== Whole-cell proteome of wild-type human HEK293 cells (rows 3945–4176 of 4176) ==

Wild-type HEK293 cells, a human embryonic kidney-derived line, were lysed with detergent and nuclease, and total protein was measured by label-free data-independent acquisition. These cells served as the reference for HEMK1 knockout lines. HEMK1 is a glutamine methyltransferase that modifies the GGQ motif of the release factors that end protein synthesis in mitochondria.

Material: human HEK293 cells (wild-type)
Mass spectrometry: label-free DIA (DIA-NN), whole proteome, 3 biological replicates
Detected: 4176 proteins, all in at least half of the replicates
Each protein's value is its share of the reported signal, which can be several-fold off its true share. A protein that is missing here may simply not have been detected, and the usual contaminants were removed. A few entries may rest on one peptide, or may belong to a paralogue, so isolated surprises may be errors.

rank	gene_name	name	amount (ppm)
3945	LRCH3	DISP complex protein LRCH3	7.7
3946	EPCAM	Epithelial cell adhesion molecule	7.6
3947	CEBPZ	CCAAT/enhancer-binding protein zeta	7.6
3948	SCLY	Selenocysteine lyase	7.6
3949	DCAF7	DDB1- and CUL4-associated factor 7	7.6
3950	PRMT6	Protein arginine N-methyltransferase 6	7.6
3951	BAG5	BAG family molecular chaperone regulator 5	7.5
3952	DPY30	Protein dpy-30 homolog	7.5
3953	SLX4	Structure-specific endonuclease subunit SLX4	7.5
3954	APLF	Aprataxin and PNK-like factor	7.4
3955	FCF1	rRNA-processing protein FCF1 homolog	7.4
3956	SPG21	Maspardin	7.4
3957	MTUS1	Microtubule-associated tumor suppressor 1	7.4
3958	NCEH1	Neutral cholesterol ester hydrolase 1	7.4
3959	EGFR	Epidermal growth factor receptor	7.4
3960	EPHA2	Ephrin type-A receptor 2	7.3
3961	RSL24D1	Probable ribosome biogenesis protein RLP24	7.3
3962	KPNA4	Importin subunit alpha-3	7.3
3963	PNP	Purine nucleoside phosphorylase	7.2
3964	MRPS6	Small ribosomal subunit protein bS6m	7.2
3965	ANK2	Ankyrin-2	7.2
3966	ZNF507	Zinc finger protein 507	7.2
3967	NFX1	Transcriptional repressor NF-X1	7.2
3968	ZNF687	Zinc finger protein 687	7.2
3969	KPNA7	Importin subunit alpha-8	7.2
3970	ACSF3	Malonate--CoA ligase ACSF3, mitochondrial	7.2
3971	EXOC6	Exocyst complex component 6	7.2
3972	CDC25B	M-phase inducer phosphatase 2	7.2
3973	BCL9	B-cell CLL/lymphoma 9 protein	7.2
3974	MCM9	DNA helicase MCM9	7.1
3975	TPD52L1	Tumor protein D53	7.1
3976	SBF2	Myotubularin-related protein 13	7.1
3977	PTPN1	Tyrosine-protein phosphatase non-receptor type 1	7.1
3978	NHP2	H/ACA ribonucleoprotein complex subunit 2	7
3979	ARHGAP12	Rho GTPase-activating protein 12	7
3980	SENP2	Sentrin-specific protease 2	7
3981	YIF1B	Protein YIF1B	7
3982	TXNDC9	Thioredoxin domain-containing protein 9	7
3983	CDC42EP1	Cdc42 effector protein 1	6.9
3984	SLC2A6	Solute carrier family 2, facilitated glucose transporter member 6	6.9
3985	TFDP2	Transcription factor Dp-2	6.9
3986	UTP6	U3 small nucleolar RNA-associated protein 6 homolog	6.9
3987	STX12	Syntaxin-12	6.9
3988	DDAH2	Putative hydrolase DDAH2	6.8
3989	SP4	Transcription factor Sp4	6.8
3990	DYNC2H1	Cytoplasmic dynein 2 heavy chain 1	6.8
3991	DCAF5	DDB1- and CUL4-associated factor 5	6.8
3992	ULK1	Serine/threonine-protein kinase ULK1	6.8
3993	UBE2L3	Ubiquitin-conjugating enzyme E2 L3	6.8
3994	CCNT1	Cyclin-T1	6.8
3995	FAAP24	Fanconi anemia core complex-associated protein 24	6.8
3996	BCKDHA	2-oxoisovalerate dehydrogenase subunit alpha, mitochondrial	6.8
3997	NVL	Nuclear valosin-containing protein-like	6.8
3998	MAP4K5	Mitogen-activated protein kinase kinase kinase kinase 5	6.7
3999	RPN2	Dolichyl-diphosphooligosaccharide--protein glycosyltransferase subunit 2	6.7
4000	PI4KB	Phosphatidylinositol 4-kinase beta	6.7
4001	PIK3C2A	Phosphatidylinositol 4-phosphate 3-kinase C2 domain-containing subunit alpha	6.6
4002	CHD9	Chromodomain-helicase-DNA-binding protein 9	6.6
4003	KDM1B	Lysine-specific histone demethylase 2	6.6
4004	ANKRD28	Serine/threonine-protein phosphatase 6 regulatory ankyrin repeat subunit A	6.6
4005	GOLM1	Golgi membrane protein 1	6.6
4006	VRK3	Serine/threonine-protein kinase VRK3	6.6
4007	PSMD7	26S proteasome non-ATPase regulatory subunit 7	6.5
4008	SLC12A4	Solute carrier family 12 member 4	6.5
4009	TNIP1	TNFAIP3-interacting protein 1	6.5
4010	NCKAP1	Nck-associated protein 1	6.5
4011	DHRS1	Dehydrogenase/reductase SDR family member 1	6.4
4012	MAN2B1	Lysosomal alpha-mannosidase	6.4
4013	INTS3	Integrator complex subunit 3	6.3
4014	KNL1	Outer kinetochore KNL1 complex subunit KNL1	6.3
4015	ZNG1C	Zinc-regulated GTPase metalloprotein activator 1C	6.3
4016	DPYSL4	Dihydropyrimidinase-related protein 4	6.3
4017	SRCAP	Helicase SRCAP	6.3
4018	SELENOS	Selenoprotein S	6.3
4019	RWDD1	RWD domain-containing protein 1	6.2
4020	ADAT3	Probable inactive tRNA-specific adenosine deaminase-like protein 3	6.2
4021	SENP1	Sentrin-specific protease 1	6.2
4022	RAB2A	Ras-related protein Rab-2A	6.2
4023	TNFRSF10B	Tumor necrosis factor receptor superfamily member 10B	6.2
4024	RHOT1	Mitochondrial Rho GTPase 1	6.2
4025	HYCC1	Hyccin	6.2
4026	RABL2B	Rab-like protein 2B	6.2
4027	GAB1	GRB2-associated-binding protein 1	6.2
4028	RBM24	RNA-binding protein 24	6.1
4029	MAD2L1	Mitotic spindle assembly checkpoint protein MAD2A	6.1
4030	MED6	Mediator of RNA polymerase II transcription subunit 6	6.1
4031	FBXL19	F-box/LRR-repeat protein 19	6.1
4032	KIF20B	Kinesin-like protein KIF20B	6.1
4033	EIF4ENIF1	Eukaryotic translation initiation factor 4E transporter	6.1
4034	STARD7	StAR-related lipid transfer protein 7, mitochondrial	6.1
4035	CCNL2	Cyclin-L2	6
4036	CHMP7	Charged multivesicular body protein 7	6
4037	MANF	Mesencephalic astrocyte-derived neurotrophic factor	6
4038	HOXA5	Homeobox protein Hox-A5	6
4039	TUBGCP3	Gamma-tubulin complex component 3	6
4040	EEF1AKMT1	EEF1A lysine methyltransferase 1	5.9
4041	ATRX	Transcriptional regulator ATRX	5.9
4042	TLE1	Transducin-like enhancer protein 1	5.9
4043	INTS8	Integrator complex subunit 8	5.8
4044	IGSF3	Immunoglobulin superfamily member 3	5.8
4045	CDK16	Cyclin-dependent kinase 16	5.8
4046	SOAT1	Sterol O-acyltransferase 1	5.8
4047	LYPLA2	Acyl-protein thioesterase 2	5.8
4048	CHURC1	Protein Churchill	5.8
4049	GAR1	H/ACA ribonucleoprotein complex subunit 1	5.7
4050	IPO8	Importin-8	5.7
4051	FERMT1	Fermitin family homolog 1	5.7
4052	NF2	Merlin	5.7
4053	WDFY1	WD repeat and FYVE domain-containing protein 1	5.7
4054	RPP30	Ribonuclease P protein subunit p30	5.7
4055	KIFAP3	Kinesin-associated protein 3	5.6
4056	FAM133A	Protein FAM133A	5.6
4057	ZFAND3	AN1-type zinc finger protein 3	5.6
4058	ZEB2	Zinc finger E-box-binding homeobox 2	5.5
4059	ACYP1	Acylphosphatase-1	5.5
4060	SNCB	Beta-synuclein	5.5
4061	SLC27A3	Long-chain fatty acid transport protein 3	5.5
4062	LRFN1	Leucine-rich repeat and fibronectin type III domain-containing protein 1	5.5
4063	STX6	Syntaxin-6	5.5
4064	PDPK1	3-phosphoinositide-dependent protein kinase 1	5.5
4065	KATNB1	Katanin p80 WD40 repeat-containing subunit B1	5.5
4066	ATG16L1	Autophagy-related protein 16-1	5.5
4067	DNAAF10	Dynein axonemal assembly factor 10	5.4
4068	CEP170B	Centrosomal protein of 170 kDa protein B	5.4
4069	TTK	Dual specificity protein kinase TTK	5.4
4070	IPO9	Importin-9	5.4
4071	LCMT1	Leucine carboxyl methyltransferase 1	5.4
4072	PARVA	Alpha-parvin	5.4
4073	MRPL3	Large ribosomal subunit protein uL3m	5.3
4074	WDR76	WD repeat-containing protein 76	5.3
4075	AP3M1	AP-3 complex subunit mu-1	5.3
4076	SDSL	Serine dehydratase-like	5.3
4077	RRM2B	Ribonucleoside-diphosphate reductase subunit M2 B	5.3
4078	GGA2	ADP-ribosylation factor-binding protein GGA2	5.3
4079	RBM15B	Putative RNA-binding protein 15B	5.3
4080	CEP135	Centrosomal protein of 135 kDa	5.3
4081	EEF1E1	Eukaryotic translation elongation factor 1 epsilon-1	5.3
4082	UBE3C	Ubiquitin-protein ligase E3C	5.2
4083	EXOC3L1	Exocyst complex component 3-like protein	5.2
4084	RAD51D	DNA repair protein RAD51 homolog 4	5.2
4085	MAN1A1	Mannosyl-oligosaccharide 1,2-alpha-mannosidase IA	5.2
4086	ASAH1	Acid ceramidase	5.2
4087	ZFP64	Zinc finger protein 64	5.2
4088	RICTOR	Rapamycin-insensitive companion of mTOR	5.2
4089	MED1	Mediator of RNA polymerase II transcription subunit 1	5.1
4090	PDF	Peptide deformylase, mitochondrial	5.1
4091	APLP2	Amyloid beta precursor like protein 2	5.1
4092	AMOTL1	Angiomotin-like protein 1	5.1
4093	PTER	N-acetyltaurine hydrolase	5.1
4094	PBRM1	Protein polybromo-1	5.1
4095	ASPSCR1	Tether containing UBX domain for GLUT4	5.1
4096	PTPN13	Tyrosine-protein phosphatase non-receptor type 13	5.1
4097	RAB4A	Ras-related protein Rab-4A	5
4098	YIPF6	Protein YIPF6	5
4099	SETD3	Actin-histidine N-methyltransferase	5
4100	CFAP298	Cilia- and flagella-associated protein 298	5
4101	ARSB	Arylsulfatase B	4.9
4102	PSTPIP2	Proline-serine-threonine phosphatase-interacting protein 2	4.9
4103	STXBP5	Syntaxin-binding protein 5	4.9
4104	PRR11	Proline-rich protein 11	4.9
4105	MTFR1	Mitochondrial fission regulator 1	4.8
4106	ABCD3	ATP-binding cassette sub-family D member 3	4.8
4107	SEC63	Translocation protein SEC63 homolog	4.8
4108	PFKM	ATP-dependent 6-phosphofructokinase, muscle type	4.8
4109	MLH1	DNA mismatch repair protein Mlh1	4.8
4110	CD58	Lymphocyte function-associated antigen 3	4.7
4111	RTRAF	RNA transcription, translation and transport factor protein	4.7
4112	BLOC1S4	Biogenesis of lysosome-related organelles complex 1 subunit 4	4.7
4113	NRBP2	Nuclear receptor-binding protein 2	4.7
4114	AKAP11	A-kinase anchor protein 11	4.7
4115	KIAA1191	Putative monooxygenase p33MONOX	4.6
4116	TIMM10B	Mitochondrial import inner membrane translocase subunit Tim10 B	4.6
4117	TYK2	Non-receptor tyrosine-protein kinase TYK2	4.6
4118	HOMER2	Homer protein homolog 2	4.6
4119	FBXO3	F-box only protein 3	4.5
4120	RAB3IP	Rab-3A-interacting protein	4.5
4121	KEAP1	Kelch-like ECH-associated protein 1	4.4
4122	SYDE1	Rho GTPase-activating protein SYDE1	4.4
4123	GALT	Galactose-1-phosphate uridylyltransferase	4.4
4124	SNAPIN	SNARE-associated protein Snapin	4.4
4125	PNPLA6	Patatin-like phospholipase domain-containing protein 6	4.4
4126	DCTD	Deoxycytidylate deaminase	4.3
4127	TPPP	Tubulin polymerization-promoting protein	4.2
4128	STK11IP	Serine/threonine-protein kinase 11-interacting protein	4.2
4129	PPHLN1	Periphilin-1	4.2
4130	PARP4	Protein mono-ADP-ribosyltransferase PARP4	4.2
4131	GFPT2	Glutamine--fructose-6-phosphate aminotransferase [isomerizing] 2	4.1
4132	SAMM50	Sorting and assembly machinery component 50 homolog	4
4133	MEN1	Menin	4
4134	GGH	Gamma-glutamyl hydrolase	4
4135	GDPD1	Lysophospholipase D GDPD1	3.9
4136	CDCA2	Cell division cycle-associated protein 2	3.9
4137	LMBRD2	G-protein coupled receptor-associated protein LMBRD2	3.8
4138	TMEM214	Transmembrane protein 214	3.8
4139	RB1	Retinoblastoma-associated protein	3.8
4140	NR2C2AP	Nuclear receptor 2C2-associated protein	3.7
4141	TAF6	Transcription initiation factor TFIID subunit 6	3.7
4142	SKIC8	Superkiller complex protein 8	3.5
4143	ISY1	Pre-mRNA-splicing factor ISY1 homolog	3.5
4144	AGPAT5	1-acyl-sn-glycerol-3-phosphate acyltransferase epsilon	3.5
4145	SULT1A3	Sulfotransferase 1A3	3.4
4146	LCMT2	tRNA wybutosine-synthesizing protein 4	3.4
4147	DNAJC25	DnaJ homolog subfamily C member 25	3.4
4148	CPPED1	Serine/threonine-protein phosphatase CPPED1	3.3
4149	SPICE1	Spindle and centriole-associated protein 1	3.3
4150	PPP6R3	Serine/threonine-protein phosphatase 6 regulatory subunit 3	3.3
4151	TUFT1	Tuftelin	3.3
4152	SNX7	Sorting nexin-7	3.3
4153	RIOK1	Serine/threonine-protein kinase RIO1	3.2
4154	ZNF185	Zinc finger protein 185	3.1
4155	YJU2	Splicing factor YJU2	3
4156	SNX30	Sorting nexin-30	3
4157	GOSR1	Golgi SNAP receptor complex member 1	3
4158	RAB8B	Ras-related protein Rab-8B	3
4159	FXN	Frataxin, mitochondrial	2.9
4160	UIMC1	BRCA1-A complex subunit RAP80	2.8
4161	ACAD11	Acyl-CoA dehydrogenase family member 11	2.8
4162	GLYR1	Cytokine-like nuclear factor N-PAC	2.7
4163	NOA1	Nitric oxide-associated protein 1	2.7
4164	POLR1H	DNA-directed RNA polymerase I subunit RPA12	2.5
4165	PCYOX1	Prenylcysteine oxidase 1	2.4
4166	MTPN	Myotrophin	2.4
4167	UBR3	E3 ubiquitin-protein ligase UBR3	2.4
4168	PAFAH1B1	Platelet-activating factor acetylhydrolase IB subunit beta	2.3
4169	BORCS5	BLOC-1-related complex subunit 5	2.2
4170	RNF213	E3 ubiquitin-protein ligase RNF213	2.2
4171	FBXO2	F-box only protein 2	2.1
4172	LAMA5	Laminin subunit alpha-5	1.9
4173	GMDS	GDP-mannose 4,6 dehydratase	1.9
4174	IGSF8	Immunoglobulin superfamily member 8	1.7
4175	KCTD9	BTB/POZ domain-containing protein KCTD9	1.3
4176	PDXK	Pyridoxal kinase	1.2